Staphylococcus aureus SAOUHSC_01580 – Phi PVL ORF 30-like protein

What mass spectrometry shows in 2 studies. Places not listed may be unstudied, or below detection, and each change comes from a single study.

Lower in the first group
ciprofloxacin-resistant vs ciprofloxacin-sensitive strain, both in TSB medium, in ciprofloxacin-resistant Staphylococcus aureus (strain NCTC 8325 background) vs ciprofloxacin-sensitive Staphylococcus aureus (strain NCTC 8325 background): quantified only in Sen TSB (n=3)
monensin-resistant mutant 1 vs susceptible parent strain, in Staphylococcus aureus USA300 JE2 strains grown in Mueller-Hinton broth: 1.9x (n=2)
monensin-resistant mutant 2 vs susceptible parent strain, in Staphylococcus aureus USA300 JE2 strains grown in Mueller-Hinton broth: 2.1x (n=2)
monensin-resistant mutant 3 vs susceptible parent strain, in Staphylococcus aureus USA300 JE2 strains grown in Mueller-Hinton broth: 2.6x (n=2)
monensin-resistant mutant 4 vs susceptible parent strain, in Staphylococcus aureus USA300 JE2 strains grown in Mueller-Hinton broth: 2.2x (n=2)